## TMEM263 – Transmembrane protein 263, Chlorocebus sabaeus

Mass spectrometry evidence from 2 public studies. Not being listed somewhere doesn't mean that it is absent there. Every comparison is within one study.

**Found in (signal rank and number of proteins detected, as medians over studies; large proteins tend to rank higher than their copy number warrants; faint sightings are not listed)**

  Vero E6 cells	rank 2000 of 6100 (1 study)
  Vero E6 cells (Chlorocebus sabaeus with Severe acute respiratory syndrome coronavirus 2)	rank 2100 of 6100 (1 study)
  COS-7 cells	rank 3600 of 7900 (1 study)